## 5576678 – ABC transporter domain-containing protein, Aedes aegypti

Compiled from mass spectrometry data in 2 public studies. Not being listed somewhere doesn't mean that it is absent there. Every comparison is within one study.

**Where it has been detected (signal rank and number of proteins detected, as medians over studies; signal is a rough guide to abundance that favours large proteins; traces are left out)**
• testis (Aedes aegypti with Wolbachia pipientis) | no. 830 of 2400 (1 study)
• Aag-2 cells (Aedes aegypti with Chikungunya virus) | no. 700 of 1300 (1 study)
• Aag-2 cells | no. 820 of 1400 (1 study)

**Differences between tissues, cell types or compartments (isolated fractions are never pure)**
• Aedes aegypti; early embryo vs testis: quantified only in testis (n=3)